PC 15:0_18:2

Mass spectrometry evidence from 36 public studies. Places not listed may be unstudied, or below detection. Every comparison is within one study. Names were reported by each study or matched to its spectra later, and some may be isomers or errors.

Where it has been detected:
- blood plasma (Homo sapiens) [5 studies]
- liver (Mus musculus) [5 studies]
- blood serum (Homo sapiens) [2 studies]
- left ventricle (Homo sapiens) [2 studies]
- ear skin (Mus musculus) [2 studies]
- basal ganglia (Mus musculus) [2 studies]
- cerebellum (Mus musculus) [2 studies]
- cerebral cortex (Mus musculus) [2 studies]
- hippocampus (Mus musculus) [2 studies]
- hypothalamus (Mus musculus) [2 studies]
- medulla (Mus musculus) [2 studies]
- midbrain (Mus musculus) [2 studies]
- olfactory bulb (Mus musculus) [2 studies]
- pons (Mus musculus) [2 studies]
- thalamus (Mus musculus) [2 studies]
- heart (Mus musculus) [2 studies]
- aerial parts (Arabidopsis thaliana) [1 study]
- shoot (Arabidopsis thaliana) [1 study]
- skeletal muscle (Danio rerio) [1 study]
- dried blood spots (Homo sapiens) [1 study]
- tongue (Homo sapiens) [1 study]
- dedifferentiated liposarcoma cells (Homo sapiens) [1 study]
- subcutaneous adipose tissue (Homo sapiens) [1 study]
- visceral adipose tissue (Homo sapiens) [1 study]
- aortic valve (Homo sapiens) [1 study]
- MCF-7 cells (Homo sapiens) [1 study]
- T-47D cells (Homo sapiens) [1 study]
- A549 cells (Homo sapiens) [1 study]
- MIA PaCa-2 cells (Homo sapiens) [1 study]
- RCC4 cells (Homo sapiens) [1 study]
- dorsolateral prefrontal cortex (Homo sapiens) [1 study]
- adrenal gland (Mus musculus) [1 study]
- brown adipose tissue (Mus musculus) [1 study]
- kidney (Mus musculus) [1 study]
- skeletal muscle (Mus musculus) [1 study]
- small intestine (Mus musculus) [1 study]
- white adipose tissue (Mus musculus) [1 study]
- bone marrow-derived macrophages (Mus musculus) [1 study]
- lung (Mus musculus) [1 study]
- lung (Mus musculus with Mycobacterium tuberculosis) [1 study]
- liver tumor (Mus musculus) [1 study]
- brain (Mus musculus) [1 study]
- CD8+ T cells (Mus musculus) [1 study]
- white adipose tissue (Myotis lucifugus) [1 study]
- aerial parts (Oryza sativa) [1 study]
- blood plasma (Rattus norvegicus) [1 study]
- aerial parts (Solanum melongena) [1 study]

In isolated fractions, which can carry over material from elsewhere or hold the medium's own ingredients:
- endothelial cells, extracellular vesicles (Mus musculus) [1 study]
- skeletal muscle, mitochondria (Mus musculus) [1 study]

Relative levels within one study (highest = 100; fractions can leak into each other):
- Mus musculus: olfactory bulb 100, cerebellum 79, medulla 75, cerebral cortex 72, down to hippocampus 38

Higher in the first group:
- TLR2 ligand (48 h) vs no ligand, both preloaded with acetylated LDL — bone marrow-derived macrophages from male C57BL/6J mice — 1.6× (n=4)
- TLR3 ligand (48 h) vs no ligand, both preloaded with acetylated LDL — bone marrow-derived macrophages from male C57BL/6J mice — 1.7× (n=4)
- TLR7 ligand (48 h) vs no ligand, both preloaded with acetylated LDL — bone marrow-derived macrophages from male C57BL/6J mice — 1.8× (n=4)
- TLR9 ligand (48 h) vs no ligand, both preloaded with acetylated LDL — bone marrow-derived macrophages from male C57BL/6J mice — 2.1× (n=4)
- TLR3 ligand (24 h) vs untreated — bone marrow-derived macrophages differentiated in culture from C57BL/6J mice — 1.6× (n=4)
- TLR4 ligand (24 h) vs untreated — bone marrow-derived macrophages differentiated in culture from C57BL/6J mice — 1.8× (n=4)
- TLR7 ligand (24 h) vs untreated — bone marrow-derived macrophages differentiated in culture from C57BL/6J mice — 1.7× (n=4)
- TLR9 ligand (24 h) vs untreated — bone marrow-derived macrophages differentiated in culture from C57BL/6J mice — 1.6× (n=4); this study has 5 more such comparisons
- giredestrant (7 days) vs DMSO — human MCF-7 breast cancer cells — 1.6× (n=4)
- giredestrant (1 nM, 7 days) vs DMSO — human MCF-7 breast cancer cells — 2× (n=4)
- giredestrant plus palbociclib (7 days) vs DMSO — human MCF-7 breast cancer cells — 2.4× (n=4)
- Fads2 knockout vs wild type — skeletal muscle of 8-10 week old male C57BL/6J mice — 1.8× (n=3)
- giredestrant (1 nM, 7 days) vs DMSO — human T-47D breast cancer cells — 1.9× (n=4)
- palbociclib (200 nM, 7 days) vs DMSO — human T-47D breast cancer cells — 2.1× (n=4)
- giredestrant plus palbociclib (7 days) vs DMSO — human T-47D breast cancer cells — 3× (n=4)

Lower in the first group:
- full-length NRF2 vs luciferase construct, both with doxycycline — human A549 lung cancer cells with doxycycline-inducible NRF2 shRNA and rescue construct — 1.5× (n=4)
- diabetic kidney disease vs healthy control — blood plasma of adult human donors — 1.7× (n=15)
- G6pd knockout vs G6pd control — activated splenic naive CD8+ T cells from male C57BL/6J mice, cultured with anti-CD3, anti-CD28 and IL-2 for 24 h — 1.9× (n=3)
- Fads2 knockout vs wild type — liver of 8-10 week old male C57BL/6J mice — 1.5× (n=3)

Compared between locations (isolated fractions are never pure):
- hippocampus vs cerebral cortex — brain regions of 92-week-old wild-type C57BL/6N mice — 1.6× lower (n=16)